Title: Protein abundance in isolated human pancreatic islets from multi-organ donors [1-508 of 3557]

Pancreatic islets were isolated from brain-dead multi-organ donors with or without type 2 diabetes, and the samples are combined here. Islets are small clusters of endocrine cells within the pancreas. Their beta cells make insulin, alpha cells make glucagon and delta cells make somatostatin. Islet preparations are never pure, and their purity varies from donor to donor.

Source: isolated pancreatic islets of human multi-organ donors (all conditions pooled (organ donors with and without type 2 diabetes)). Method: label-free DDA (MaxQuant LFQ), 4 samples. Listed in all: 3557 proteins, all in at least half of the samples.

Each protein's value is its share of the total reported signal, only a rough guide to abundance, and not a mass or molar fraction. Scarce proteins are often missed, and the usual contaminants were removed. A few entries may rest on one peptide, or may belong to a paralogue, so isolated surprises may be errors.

1. GCG: 2.9%
2. HSPA5: 1.1%
3. GAPDH: 1.1%
4. H1-4: 1%
5. ALDH1A1: 0.92%
6. EEF1A1/EEF1A1P5: 0.86%
7. APOA1: 0.81%
8. HSP90B1: 0.81%
9. CPA1: 0.81%
10. CHGB: 0.79%
11. SOD1: 0.76%
12. CHGA: 0.73%
13. P4HB: 0.7%
14. INS: 0.66%
15. VIM: 0.66%
16. H2BC14/H2BC15/H2BC9/…: 0.64%
17. HSPA1B/HSPA1A: 0.64%
18. RPS27A: 0.63%
19. SST: 0.56%
20. H2AC20/H2AC18: 0.56%
21. ENO1: 0.55%
22. SCG2: 0.55%
23. ACTG1: 0.54%
24. PDIA3: 0.54%
25. HNRNPK: 0.52%
26. KRT8: 0.51%
27. AHNAK: 0.51%
28. TUBB4B: 0.5%
29. TTR: 0.49%
30. PGK1: 0.48%
31. TPI1: 0.47%
32. CPB1: 0.47%
33. VGF: 0.46%
34. PSAP: 0.44%
35. PEBP1: 0.43%
36. H4C1: 0.43%
37. HNRNPM: 0.43%
38. TKT: 0.41%
39. PKM: 0.39%
40. RPLP2: 0.39%
41. CPE: 0.39%
42. HSPA8: 0.39%
43. TUBA1B: 0.39%
44. CLU: 0.38%
45. CALM3/CALM2/CALM1: 0.38%
46. CALR: 0.37%
47. PCSK1N: 0.37%
48. IGHG1: 0.37%
49. CLPS: 0.35%
50. PPY: 0.35%
51. AMY2A: 0.34%
52. EEF2: 0.34%
53. HYOU1: 0.33%
54. SERPINA1: 0.33%
55. APOA2: 0.31%
56. FLNB: 0.31%
57. HMGN2: 0.31%, seen in 3 of 4
58. PNLIP: 0.3%
59. HSPB1: 0.3%
60. TF: 0.3%
61. SCG5: 0.29%
62. CEL: 0.29%
63. YWHAE: 0.28%
64. CANX: 0.28%
65. RPS12: 0.28%
66. HSP90AB1: 0.27%
67. HNRNPA2B1: 0.27%
68. CLTC: 0.26%
69. TXN: 0.26%
70. EEF1B2: 0.26%
71. ALDOA: 0.26%
72. ACTN4: 0.26%
73. ANXA4: 0.26%
74. TMSB4X: 0.25%
75. MYL6: 0.25%
76. PPIA: 0.25%
77. NPM1: 0.25%
78. PRSS2: 0.25%
79. IGKC: 0.24%
80. PDIA4: 0.24%
81. MDH2: 0.23%
82. KRT18: 0.23%
83. PRKCSH: 0.23%
84. TPD52: 0.23%
85. HSP90AA1: 0.22%
86. PRSS1: 0.22%
87. ANXA5: 0.21%
88. PDIA2: 0.21%
89. HNRNPU: 0.2%
90. HSPD1: 0.2%
91. PRDX1: 0.19%
92. HBB: 0.19%
93. SCG3: 0.19%
94. ANXA2/ANXA2P2: 0.19%
95. FLNA: 0.19%
96. ACLY: 0.19%
97. PDIA6: 0.19%
98. GSN: 0.19%
99. SERBP1: 0.19%
100. GC: 0.19%
101. A2M: 0.19%
102. MYH9: 0.18%
103. DYNC1H1: 0.18%
104. DBI: 0.18%
105. HSPH1: 0.18%
106. RPL3: 0.18%
107. HMGB1/HMGB1P1: 0.17%
108. ANXA6: 0.17%
109. REG1A: 0.17%
110. MAP2: 0.17%
111. EZR: 0.17%
112. PPIB: 0.17%
113. SPTAN1: 0.16%
114. H1-0: 0.16%
115. PRDX6: 0.16%
116. HP: 0.16%
117. PARK7: 0.16%
118. SND1: 0.16%
119. VCP: 0.16%
120. SCGN: 0.15%
121. PSMC1: 0.15%
122. NCL: 0.15%
123. NUCB2: 0.15%
124. MAP4: 0.15%
125. HNRNPH1: 0.15%
126. UBA1: 0.15%
127. PRSS3: 0.15%
128. GANAB: 0.14%
129. CELA2A: 0.14%
130. C3: 0.14%
131. DPYSL2: 0.14%
132. RRBP1: 0.14%
133. TPM2: 0.14%
134. KRT19: 0.14%
135. RPLP1: 0.13%
136. CTSD: 0.13%
137. CSTB: 0.13%
138. ANP32A: 0.13%
139. CTRB2: 0.13%
140. HNRNPC: 0.13%
141. NUCB1: 0.13%
142. PRDX5: 0.13%
143. EEF1G: 0.13%
144. CELA3A: 0.13%
145. GPI: 0.13%
146. LGALS1: 0.13%
147. HBA1: 0.12%
148. ATP5F1B: 0.12%
149. MATR3: 0.12%
150. RPL4: 0.12%
151. VCL: 0.12%
152. IQGAP1: 0.12%
153. HDGF: 0.12%
154. ACTN2: 0.12%
155. MAP1B: 0.12%
156. GSTP1: 0.12%
157. PFN1: 0.12%
158. PRKDC: 0.12%
159. SPINK1: 0.12%
160. PGM1: 0.12%
161. TLN1: 0.11%
162. RPS3A: 0.11%
163. RPL11: 0.11%
164. RPS3: 0.11%
165. HNRNPA1/HNRNPA1L2: 0.11%
166. RPS4X: 0.11%
167. NME2: 0.11%
168. EEF1D: 0.11%
169. GDI2: 0.1%
170. XRCC5: 0.1%
171. XRCC6: 0.1%
172. LMNA: 0.1%
173. YWHAZ: 0.1%
174. EEF1A2: 0.1%
175. H3-3A: 0.1%
176. ORM1: 0.1%
177. PRDX2: 0.1%
178. HSPE1-MOB4: 0.099%
179. GSTA2: 0.099%
180. CTTN: 0.097%
181. RCN1: 0.096%
182. MIF: 0.095%
183. KTN1: 0.095%
184. PRDX4: 0.095%
185. PABPC1: 0.094%
186. TALDO1: 0.094%
187. MDH1: 0.094%
188. NENF: 0.094%
189. HADH: 0.093%
190. UCHL1: 0.093%
191. MYL12A/MYL12B: 0.092%
192. CNDP2: 0.092%
193. CD59: 0.091%
194. GP2: 0.09%
195. DAP: 0.09%
196. CIRBP: 0.089%
197. PNLIPRP2: 0.089%
198. HSPA9: 0.088%
199. RPL7A: 0.088%
200. NUMA1: 0.088%
201. PCBP1: 0.087%
202. ACO2: 0.087%
203. RPS2: 0.086%
204. APOB: 0.085%
205. ORM2: 0.084%
206. COPA: 0.083%
207. ACAT1: 0.083%
208. FBN1: 0.082%
209. FUBP1: 0.082%
210. ERO1B: 0.081%
211. TUBB: 0.081%
212. SPTBN1: 0.081%
213. ESD: 0.081%
214. RPS9: 0.081%
215. PTBP1: 0.081%
216. S100A11: 0.081%
217. SERPINB1: 0.08%
218. TPM3: 0.079%
219. CA2: 0.079%
220. EIF4B: 0.078%
221. MECP2: 0.078%
222. COPG1: 0.077%
223. CAST: 0.077%
224. ILF3: 0.076%
225. KHSRP: 0.076%
226. EIF4A2: 0.076%
227. AKR1A1: 0.075%
228. SOD2: 0.075%
229. GATM: 0.075%
230. ATP5F1A: 0.074%
231. PPP2R1A: 0.074%
232. MACROH2A1: 0.073%
233. CRIP2: 0.073%
234. APOA4: 0.073%
235. PPA1: 0.073%
236. NPEPPS: 0.073%
237. COX6B1: 0.072%
238. EIF4H: 0.071%
239. ATP1A1: 0.071%
240. GNB2/GNB4: 0.07%
241. FAU: 0.07%, seen in 3 of 4
242. STIP1: 0.07%
243. COX5B: 0.069%
244. SET: 0.069%
245. PLEC: 0.069%
246. CTRC: 0.069%
247. AHCY: 0.069%
248. GOT2: 0.069%
249. HNRNPD: 0.069%
250. SAFB2: 0.069%
251. PF4V1: 0.068%
252. TAGLN2: 0.068%
253. FTH1: 0.068%
254. COX5A: 0.068%
255. RACK1: 0.068%
256. RPS19: 0.068%
257. RTN1: 0.068%
258. PAM: 0.068%
259. SRSF3: 0.068%
260. RPSA: 0.068%
261. CFL1: 0.067%
262. RPS13: 0.067%
263. EPHX1: 0.067%
264. RPL15: 0.067%
265. PCSK2: 0.067%
266. CTSB: 0.066%
267. HNRNPR: 0.066%
268. HSPA4: 0.066%
269. DHX9: 0.066%
270. HPX: 0.065%
271. PTPRN: 0.065%
272. DDX17: 0.065%
273. DDX39B/DDX39A: 0.064%
274. VAT1: 0.064%
275. ADH1B: 0.064%
276. ALYREF: 0.064%
277. RPL18: 0.064%
278. TRIM28: 0.063%
279. EPRS1: 0.063%
280. HNRNPL: 0.062%
281. RPN1: 0.062%
282. RPL10A: 0.062%
283. GOLGB1: 0.062%
284. ACTN1: 0.062%
285. PSME1: 0.062%
286. CD44: 0.062%
287. CCT8: 0.061%
288. CRYZ: 0.061%
289. ERP44: 0.061%
290. IGLL5/IGLC1: 0.061%
291. PGAM2: 0.06%
292. EIF4G1: 0.06%
293. CALU: 0.059%
294. IGHA1: 0.059%
295. RPL12: 0.059%
296. RBP4: 0.059%
297. RPS18: 0.059%
298. CAND1: 0.059%
299. PDLIM5: 0.059%
300. HNRNPA0: 0.058%
301. CKAP4: 0.058%
302. PCSK1: 0.058%
303. IGHG2: 0.058%
304. S100A6: 0.058%
305. RPL23A: 0.058%
306. VARS1: 0.058%
307. RPLP0/RPLP0P6: 0.057%
308. RBMX: 0.057%
309. HSPE1: 0.057%
310. RPL6: 0.057%
311. SELENBP1: 0.056%
312. ALDH9A1: 0.056%
313. NSF: 0.056%
314. COPB2: 0.056%
315. EIF3A: 0.056%
316. SLC3A2: 0.055%
317. USO1: 0.055%
318. TPP1: 0.055%
319. COL6A3: 0.054%
320. SFPQ: 0.054%
321. GDA: 0.054%
322. RPL7: 0.054%
323. RPS20: 0.054%
324. RPL5: 0.053%
325. RPS11: 0.053%
326. FARSB: 0.053%
327. YWHAQ: 0.053%
328. ATP5IF1: 0.053%
329. AHSG: 0.053%
330. CD63: 0.053%
331. FTL: 0.053%
332. CCT4: 0.053%
333. HP1BP3: 0.052%
334. BTF3L4: 0.052%
335. NUCKS1: 0.052%
336. SEC31A: 0.051%
337. SNRNP200: 0.051%
338. COX17: 0.051%
339. PRDX3: 0.051%
340. LAMP2: 0.051%
341. EML4: 0.05%
342. RPL8: 0.05%
343. FLNC: 0.05%
344. TPD52L2: 0.05%
345. APOC1: 0.05%
346. CCT3: 0.05%
347. ERP29: 0.05%
348. HNRNPA3: 0.049%
349. SORBS2: 0.049%
350. KPNB1: 0.049%
351. RPS5: 0.049%
352. ELAPOR1: 0.049%
353. COL6A1: 0.049%
354. CCT7: 0.049%
355. CNPY2: 0.048%
356. SF3B1: 0.048%
357. EPB41L3: 0.048%
358. CCT2: 0.048%
359. RPL14: 0.048%
360. RPL27A: 0.048%
361. COPB1: 0.048%
362. CTNNA1: 0.048%
363. AKR1B1: 0.048%
364. SH3BGRL: 0.048%
365. DPP7: 0.048%
366. TUBB2B: 0.048%
367. B2M: 0.048%
368. TCP1: 0.047%
369. PGD: 0.047%
370. VAPA: 0.047%
371. PDLIM1: 0.047%
372. SRP72: 0.047%
373. AARS1: 0.047%
374. CAP1: 0.047%
375. CCT6A: 0.047%
376. RTCB: 0.046%
377. RBP1: 0.046%
378. NANS: 0.046%
379. DDX1: 0.046%
380. GOT1: 0.046%
381. RAB1B: 0.046%
382. RPS16: 0.046%
383. CKB: 0.045%
384. HINT1: 0.045%
385. RAN: 0.045%
386. GSR: 0.045%
387. TIMP1: 0.045%
388. ATP6V1B2: 0.045%
389. EWSR1: 0.045%
390. CCT5: 0.045%
391. GLOD4: 0.045%
392. ATP6V1A: 0.045%
393. PGRMC2: 0.045%
394. CBR1: 0.045%
395. LDHA: 0.045%
396. COL6A2: 0.044%
397. FKBP2: 0.044%
398. PDCD6IP: 0.044%
399. CALD1: 0.044%
400. IGFBP7: 0.044%
401. ACO1: 0.044%
402. MCFD2: 0.044%
403. PARP1: 0.043%
404. TNKS1BP1: 0.043%
405. RPL23: 0.043%
406. YBX1: 0.043%
407. EEA1: 0.043%
408. RPL26: 0.043%
409. COX4I1: 0.043%
410. PHGDH: 0.043%
411. RPL13: 0.043%
412. FKBP3: 0.043%
413. SF3B2: 0.043%
414. UBE2L3/UBE2L5: 0.042%
415. GSTO1: 0.042%
416. SUMO3/SUMO4: 0.042%
417. ACADVL: 0.042%
418. TXNDC5: 0.042%
419. AP1B1: 0.042%
420. RPS8: 0.042%
421. IDH2: 0.041%
422. DDRGK1: 0.041%
423. DDAH1: 0.041%
424. MTDH: 0.041%
425. SERPINA3: 0.041%
426. YWHAG: 0.041%
427. RHOA/RHOC: 0.04%
428. HMGA1: 0.04%
429. GFPT1: 0.04%
430. MSN: 0.04%
431. RTN4: 0.04%
432. LGALS3BP: 0.04%
433. FH: 0.04%
434. HADHA: 0.04%
435. UGGT1: 0.04%
436. PSMD1: 0.039%
437. RPS21: 0.039%
438. SEC61B: 0.039%
439. LMAN1: 0.039%
440. LPP: 0.039%
441. ECHS1: 0.038%
442. DCTN2: 0.038%
443. ARF4: 0.038%
444. MARCKS: 0.038%
445. RPS7: 0.038%
446. LTA4H: 0.037%
447. SSB: 0.037%
448. TPM4: 0.037%
449. IDH1: 0.037%
450. PCBP2: 0.037%
451. SEC16A: 0.037%
452. VWA5B2: 0.037%
453. CAPZA2: 0.037%
454. SEC23B: 0.037%
455. RPS17: 0.037%
456. DLD: 0.037%
457. SRPRB: 0.037%
458. NHERF1: 0.036%
459. EIF5A/EIF5AL1: 0.036%
460. UQCRH: 0.036%
461. RPS10: 0.035%
462. CS: 0.035%
463. EIF3C/EIF3CL: 0.035%
464. BANF1: 0.035%
465. ATIC: 0.035%
466. RPL18A: 0.035%
467. PLA2G1B: 0.035%
468. RPL10L: 0.035%
469. LAMTOR5: 0.035%
470. HDGFL3: 0.035%
471. TJP1: 0.035%
472. TCOF1: 0.035%
473. RPN2: 0.034%
474. CLIC1: 0.034%
475. GAA: 0.034%
476. RAB2A: 0.034%
477. LRRC59: 0.034%
478. APOE: 0.034%
479. CTNNB1: 0.034%
480. DDT/DDTL: 0.034%
481. CTNND1: 0.034%
482. PSMD2: 0.034%
483. ACTR3: 0.034%
484. ITGB1: 0.034%
485. CYCS: 0.034%
486. EHD4: 0.034%
487. CMPK1: 0.034%
488. RPL27: 0.033%
489. SARNP: 0.033%
490. PLS3: 0.033%
491. UGP2: 0.033%
492. C1QBP: 0.033%
493. SCARB2: 0.033%
494. CHCHD2/CHCHD2P9: 0.033%
495. AK1: 0.033%
496. CPA2: 0.033%
497. H3-7: 0.033%
498. RPS26/RPS26P11: 0.033%
499. RNH1: 0.033%
500. APEX1: 0.033%
501. RPS25: 0.033%
502. GATD3: 0.033%
503. BAG3: 0.033%
504. CRMP1: 0.033%
505. RPS14: 0.033%
506. FABP5: 0.033%
507. TSTD1: 0.032%
508. TPM1: 0.032%

The endocrine hormones glucagon, insulin and somatostatin are detected, together with secretory granule proteins (chromogranin A, secretogranins, VGF, ProSAAS, carboxypeptidase E). The acinar digestive enzymes CPA1 and CPB1 show carryover of exocrine tissue from the isolation, and CPA1 even ranks above insulin, so these preparations are far from pure islet tissue. Immunoglobulin is serum-derived.